# PLPP3, Phospholipid phosphatase 3 in Homo sapiens (entries 1 to 200 of 400)

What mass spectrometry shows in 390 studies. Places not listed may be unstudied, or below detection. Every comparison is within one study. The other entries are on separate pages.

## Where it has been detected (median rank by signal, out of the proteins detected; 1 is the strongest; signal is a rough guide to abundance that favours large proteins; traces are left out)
IMR-90 cells | rank 400 of 7500 (1 study)
dentate gyrus | rank 340 of 4900 (1 study)
brainstem | rank 410 of 4000 (1 study)
differentiated neural progenitor cells | rank 550 of 5900 (1 study)
cardiac fibroblasts | rank 540 of 3900 (1 study)
substantia nigra | rank 610 of 4800 (3 studies, 440 to 1100)
OVSAHO cells | rank 730 of 5000 (1 study)
skeletal muscle myotubes | rank 620 of 3400 (2 studies, 340 to 900)
bone marrow stromal cells | rank 580 of 2800 (2 studies)
LGG275 astrocytoma cells | rank 800 of 5300 (1 study)
osteoblasts | rank 950 of 7100 (1 study)
entorhinal cortex | rank 810 of 4800 (1 study)
brown adipocytes | rank 640 of 3100 (1 study)
gingival fibroblasts (Homo sapiens with Human alphaherpesvirus 1) | rank 840 of 5200 (1 study)
medulla oblongata | rank 640 of 2900 (1 study)
temporal cortex | rank 840 of 4800 (2 studies, 600 to 1100)
synovial fibroblasts | rank 850 of 4100 (2 studies, 380 to 1300)
placental villi (Homo sapiens with Zika virus) | rank 770 of 3200 (1 study)
CA1 region of hippocampus | rank 1000 of 5300 (1 study)
differentiated neurons | rank 820 of 3200 (1 study)
cerebellum | rank 910 of 3700 (5 studies, 580 to 1700)
white matter | rank 900 of 3600 (3 studies, 410 to 2600)
breast | rank 1300 of 7300 (1 study)
perirhinal cortex | rank 1100 of 4900 (1 study)
SGBS preadipocytes | rank 800 of 2600 (1 study)
bone marrow mesenchymal stromal cells | rank 1100 of 4800 (2 studies, 55 to 2200)
glomeruli | rank 660 of 1600 (3 studies, 360 to 1100)
occipital cortex | rank 1100 of 3800 (1 study)
parietal cortex | rank 1100 of 3700 (1 study)
monocyte-derived macrophages | rank 1300 of 5700 (3 studies, 920 to 4000)
iPSC-derived midbrain progenitor cells | rank 1500 of 6700 (1 study)
cultured adipocytes | rank 1400 of 6000 (1 study)
aortic smooth muscle cells | rank 1400 of 5300 (1 study)
temporal artery | rank 1200 of 4200 (1 study)
temporal lobe | rank 1200 of 3800 (1 study)
olfactory bulb | rank 1000 of 3000 (2 studies, 220 to 1900)
iris | rank 1000 of 2800 (1 study)
glomerulus | rank 820 of 1800 (4 studies, 420 to 1100)
skin fibroblasts | rank 1300 of 4300 (6 studies, 320 to 2100)
pericytes | rank 1600 of 6500 (1 study)
cerebral cortex | rank 1500 of 5500 (5 studies, 940 to 2500)
hippocampus | rank 1400 of 4800 (3 studies, 940 to 1400)
dermal fibroblasts | rank 1500 of 5700 (9 studies, middle half 780 to 1600)
olfactory mucosa | rank 1200 of 3300 (1 study)
thoracic aorta | rank 1700 of 6800 (1 study)
pheochromocytoma cells | rank 1300 of 3600 (1 study)
brain | rank 1600 of 4900 (4 studies, 770 to 2300)
fibroblasts | rank 1700 of 5700 (6 studies, 320 to 4100)
thyroid | rank 1100 of 2100 (2 studies, 940 to 1200)
pericytes (Homo sapiens with Human immunodeficiency virus 1 with Severe acute respiratory syndrome coronavirus 2) | rank 1900 of 6500 (1 study)
iPSC-derived skeletal muscle cells | rank 800 of 1200 (1 study)
nasal mucosa | rank 1500 of 4000 (1 study)
foreskin fibroblasts | rank 1700 of 5100 (2 studies, 960 to 2400)
Purkinje cells | rank 1400 of 3400 (1 study)
skin | rank 1700 of 4700 (5 studies, 1300 to 2900)
lung endothelial cells | rank 2300 of 8500 (1 study)
3D bone model | rank 1400 of 3300 (1 study)
pericytes (Homo sapiens with Severe acute respiratory syndrome coronavirus 2) | rank 2000 of 6500 (1 study)
urinary bladder | rank 1700 of 4600 (1 study)
liver endothelial cells | rank 2300 of 8400 (1 study)
telencephalic organoids | rank 2000 of 5900 (1 study)
IGROV1 cells | rank 1800 of 5200 (1 study)
prefrontal cortex | rank 1800 of 5000 (2 studies, 650 to 3000)
kidney | rank 1700 of 4200 (4 studies, 1200 to 2400)
thyroid gland | rank 1600 of 4000 (1 study)
bone marrow mesenchymal stem cells | rank 1700 of 4000 (1 study)
brain endothelial cells | rank 2400 of 8500 (1 study)
hepatic stellate cells | rank 2100 of 6400 (1 study)
HFFF2 cells | rank 2200 of 6700 (1 study)
aortic endothelial cells | rank 2500 of 8600 (1 study)
meningioma | rank 1300 of 2100 (1 study)
premotor cortex | rank 1700 of 3700 (1 study)
ReN-derived astrocytes | rank 1300 of 2300 (1 study)
iPSC-derived cardioids | rank 1900 of 4600 (1 study)
kidney endothelial cells | rank 2600 of 8500 (1 study)
KURAMOCHI cells | rank 2000 of 5100 (1 study)
motor cortex | rank 1600 of 3000 (1 study)
myospheres | rank 1400 of 2500 (1 study)
meninges | rank 1400 of 2400 (1 study)
stem cell-derived cardiomyocyte aggregates | rank 1800 of 4000 (1 study)
frontal cortex | rank 1800 of 3900 (4 studies, 790 to 2000)
mesenchymal stem cells | rank 2000 of 4800 (2 studies, 630 to 3400)
Flp-In T-REx 293 cells | rank 2700 of 8300 (1 study)
myocardium | rank 2300 of 6000 (1 study)
meibomian gland carcinoma cells | rank 1800 of 3800 (1 study)
myotubes | rank 2100 of 4800 (1 study)
adrenal gland | rank 2500 of 6900 (2 studies, 2200 to 2900)
occipital artery | rank 2000 of 4200 (1 study)
left ventricle | rank 2400 of 6200 (3 studies, 1000 to 3700)
primary hepatocytes | rank 2300 of 5400 (2 studies, 2000 to 2600)
PC-3 cells | rank 2600 of 6900 (5 studies, 1700 to 4700)
coronary artery smooth muscle cells | rank 1900 of 3600 (2 studies, 1400 to 2400)
high-grade glioma | rank 1800 of 3500 (2 studies, 1600 to 2100)
Ishikawa cells | rank 2600 of 6800 (1 study)
neuroepithelial stem cells | rank 1800 of 3200 (1 study)
adipocytes | rank 1900 of 3700 (2 studies, 1800 to 2100)
cerebral organoids | rank 2600 of 6800 (5 studies, 2100 to 3400)
dental pulp stem cells | rank 2100 of 4400 (1 study)
glioblastoma cells | rank 1900 of 3200 (3 studies, 1400 to 2100)
skeletal muscle | rank 2100 of 4200 (3 studies, 1500 to 2200)
cardiac endothelial cells | rank 3000 of 8400 (1 study)
kidney cortex | rank 2200 of 4600 (2 studies, 1800 to 2700)
H441 cells | rank 2900 of 7700 (2 studies, 2600 to 3200)
right atrial appendage | rank 2100 of 3900 (1 study)
hTERT RPE-1 cells | rank 2800 of 7100 (1 study)
frontal lobe | rank 1800 of 3000 (1 study)
placenta barrier model | rank 2800 of 7000 (1 study)
Tig120 fibroblasts | rank 2000 of 3500 (1 study)
mesangial cells | rank 2800 of 6800 (1 study)
valve interstitial cells | rank 3000 of 7600 (1 study)
brain organoids (Homo sapiens with Oropouche virus) | rank 2500 of 5200 (1 study)
heart | rank 2300 of 4300 (2 studies, 2000 to 2600)
WI-38 cells | rank 1700 of 2500 (1 study)
aortic valve | rank 2100 of 3800 (1 study)
KM12 cells | rank 2800 of 6700 (1 study)
adipose-derived stem cells | rank 1900 of 3100 (1 study)
ES-2 cells | rank 2400 of 4800 (1 study)
HUVEC | rank 3000 of 7500 (4 studies, 2300 to 4700)
1321N1 cells | rank 3700 of 11000 (1 study)
U-87 MG cells | rank 3200 of 7900 (2 studies, 1400 to 4900)
heart left ventricle | rank 3000 of 6800 (2 studies, 2400 to 3500)
neural stem cells | rank 3300 of 8400 (2 studies, 3000 to 3700)
HepG2 cells | rank 3200 of 7400 (14 studies, middle half 2700 to 3600)
left ventricle myocardium | rank 1900 of 2800 (1 study)
olfactory neuroepithelial cells | rank 2000 of 2900 (1 study)
bone marrow mesenchymal progenitor cells | rank 2200 of 3500 (1 study)
liver | rank 2600 of 4900 (11 studies, middle half 2500 to 3100)
iPSC-derived cardiomyocytes | rank 4000 of 11000 (1 study)
carotid atherosclerotic plaque | rank 2500 of 4400 (1 study)
iPSC-derived astrocytes | rank 3200 of 6800 (4 studies, 230 to 3700)
synovial membrane | rank 3200 of 7000 (1 study)
NT2-D1 cells | rank 2700 of 4800 (1 study)
endothelial colony forming cells | rank 3500 of 8300 (1 study)
MRC-5 cells | rank 3000 of 5900 (1 study)
bone marrow stromal stem cells | rank 2400 of 3700 (1 study)
SK-OV-3 cells | rank 2700 of 4900 (1 study)
brain microvascular endothelial cells | rank 2800 of 5100 (4 studies, 2700 to 3100)
iPSC-derived podocytes | rank 2300 of 3400 (1 study)
femoral artery | rank 2400 of 3600 (1 study)
cholangiocytes | rank 3400 of 7500 (1 study)
liver sinusoidal endothelial cells | rank 3300 of 6800 (1 study)
BT-20 cells | rank 3600 of 8100 (1 study)
craniopharyngioma | rank 2400 of 3600 (1 study)
kidney organoids | rank 2400 of 3500 (1 study)
HFFF2 cells (Homo sapiens with Human betaherpesvirus 5) | rank 3400 of 6800 (1 study)
HFFF-TERT fibroblasts | rank 3500 of 7000 (1 study)
T-REx-293 cells | rank 4000 of 8900 (1 study)
glioma stem cells | rank 3900 of 8500 (2 studies, 3300 to 4500)
neural progenitor cells | rank 3400 of 6500 (2 studies, 2800 to 4000)
pluripotent stem cells | rank 3200 of 5600 (1 study)
1BR3-hTERT cells | rank 3700 of 7400 (1 study)
bile duct | rank 2900 of 4600 (1 study)
interventricular septum | rank 3200 of 5400 (1 study)
blood outgrowth endothelial cells | rank 4000 of 8300 (1 study)
hippocampal graft (Homo sapiens with Mus musculus) | rank 3800 of 7600 (1 study)
NCI-H1568 cells | rank 3700 of 7200 (1 study)
MDA-MB-468 cells | rank 4600 of 11000 (1 study)
MFM223 and MDA-MB-231 cells | rank 3700 of 6900 (1 study)
kidney tubulointerstitium | rank 3700 of 6800 (1 study)
exocrine pancreas | rank 3700 of 6700 (1 study)
lung | rank 3800 of 7300 (4 studies, 2100 to 6300)
SW620 cells | rank 3700 of 6700 (2 studies, 3400 to 4000)
granulosa cells | rank 3400 of 5700 (1 study)
head and neck squamous cell carcinoma tumor | rank 4300 of 9200 (1 study)
HEK293 cells | rank 4200 of 8700 (7 studies, 3200 to 6200)
Huh7 cells | rank 4000 of 7800 (6 studies, 2300 to 5300)
MRC-5 cells (Homo sapiens with Simian adenovirus Y25 with Severe acute respiratory syndrome coronavirus 2) | rank 3500 of 5900 (1 study)
MDA-MB-231 cells | rank 3800 of 6400 (8 studies, middle half 2400 to 5400)
tumor | rank 3800 of 6200 (1 study)
transplanted colon organoids | rank 3900 of 6700 (1 study)
retinal pigment epithelium | rank 4100 of 7100 (1 study)
tumor pericytes | rank 3600 of 5600 (1 study)
cortical organoids | rank 3400 of 4900 (1 study)
pancreatic islets | rank 4000 of 6900 (1 study)
colon mucosa | rank 3400 of 4900 (1 study)
induced pluripotent stem cells | rank 4300 of 7900 (9 studies, middle half 4000 to 5100)
DU145 cells | rank 3900 of 6200 (2 studies, 3600 to 4100)
CaOV3 cells | rank 3500 of 5000 (1 study)
embryonic stem cells | rank 4400 of 8100 (4 studies, 1700 to 6000)
HFFF-TERT fibroblasts (Homo sapiens with Human betaherpesvirus 5) | rank 3900 of 6200 (1 study)
PSN1 cells | rank 4700 of 8900 (1 study)
fibroblasts (Homo sapiens with Murine respirovirus) | rank 4200 of 7300 (1 study)
U2OS cells | rank 4400 of 7700 (2 studies, 3200 to 5500)
choroid plexus organoids | rank 4000 of 6300 (1 study)
articular chondrocytes | rank 4400 of 7200 (1 study)
iPSC-derived neurons | rank 4500 of 7500 (2 studies, 3300 to 5700)
midbrain organoids | rank 4100 of 6300 (1 study)
KCNR cells | rank 4900 of 8700 (1 study)
ovarian tumor | rank 4600 of 7700 (2 studies, 4400 to 4800)
A549 cells | rank 4800 of 8100 (7 studies, 4000 to 6100)
SH-SY5Y cells | rank 4900 of 8600 (4 studies, 4000 to 5800)
MAST109 cells | rank 5000 of 8700 (1 study)
SU.86.86 cells | rank 4800 of 7900 (1 study)
intestinal organoid monolayers (Homo sapiens with microbial community) | rank 4300 of 6300 (1 study)
jejunal enterocytes | rank 4200 of 6200 (1 study)
umbilical vein endothelial cells | rank 4300 of 6200 (2 studies, 4100 to 4500)
trophectoderm-like cells | rank 5100 of 8600 (1 study)
A549-ACE2 cells (Homo sapiens with Severe acute respiratory syndrome coronavirus 2) | rank 4400 of 6300 (1 study)
A375 cells | rank 4900 of 8000 (3 studies, 3000 to 5300)
liver metastasis | rank 4600 of 7000 (1 study)